rph, Truncated inactive ribonuclease PH in Escherichia coli

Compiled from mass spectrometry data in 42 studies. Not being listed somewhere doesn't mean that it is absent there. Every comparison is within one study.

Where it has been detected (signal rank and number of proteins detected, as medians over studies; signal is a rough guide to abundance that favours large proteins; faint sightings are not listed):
• cultured cells (Escherichia coli with Escherichia virus T7)  no. 760 of 2700 (1 study)
• biofilm  no. 880 of 2500 (1 study)
• cultured cells (Escherichia coli with Piromyces finnis)  no. 730 of 1600 (1 study)
• cultured cells  no. 820 of 1900 (34 studies, middle half 620 to 1000)
• cultured cells (Escherichia coli with Escherichia phage hildybeyeler)  no. 1100 of 2400 (1 study)

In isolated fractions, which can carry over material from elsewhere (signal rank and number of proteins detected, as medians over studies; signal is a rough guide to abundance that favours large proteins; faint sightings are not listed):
• cultured cells, insoluble fraction  no. 290 of 1100 (1 study)

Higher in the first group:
• dnaKJ deletion vs wild type, in Escherichia coli MG1655 cells grown in LB: 1.8-fold (n=2)
• dnaKJ and lon deletion vs wild type, in Escherichia coli MG1655 cells grown in LB: 2.5-fold (n=2)
• aerobic vs anaerobic growth, wild type, in Escherichia coli K-12 MG1655 cells grown in MOPS glucose minimal medium: 2-fold (n=3)
• early stationary phase vs exponential phase, in OOPS interphase (protein-RNA adducts) from UV-cross-linked Escherichia coli K-12 DH5α cells grown in M9LB medium: 1.3-fold (n=3)
• nitroxoline-resistant mutant M10 vs wild type, in Escherichia coli ATCC 25922 grown to early stationary phase in Mueller-Hinton broth: 1.8-fold (n=4)
• corramycin (0.125x MIC) vs DMSO, in Escherichia coli ATCC 25922 cells grown in LB to early stationary phase: 1.9-fold (n=4)
• glucose plus casamino acids vs glucose only, strain LY177, in Escherichia coli cells grown in M9 minimal medium: 1.8-fold (n=3)
• EPEC-1 infection (2 h) vs uninfected, in human SNU-C5 colorectal cancer cells: 8.4-fold (n=2)
• EPEC-2 infection (2 h) vs uninfected, in human SNU-C5 colorectal cancer cells: 6.4-fold (n=2)
• EPEC-1 TirAA infection (2 h) vs uninfected, in human SNU-C5 colorectal cancer cells: 9.3-fold (n=2)

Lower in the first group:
• carbon starvation (4 h in M9 salts without carbon) vs exponential growth in LB, in Escherichia coli K-12 cultures grown in LB: 14-fold (n=2)
• stationary phase (22 h) vs exponential phase (3 h), in Escherichia coli BLR(DE3) cells grown in Luria Bertani broth: 2.9-fold (n=5)

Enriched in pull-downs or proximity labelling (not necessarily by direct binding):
• DXPS pull-down vs blank control, in pull-downs from Escherichia coli MG1655 lysate with His-tag immobilized DXPS: quantified only in DXPS bait (n=3, technical repeats)

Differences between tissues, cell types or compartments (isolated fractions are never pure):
• outer membrane vesicles vs parent whole bacteria, in Escherichia coli cultured cells: 28-fold higher (n=3)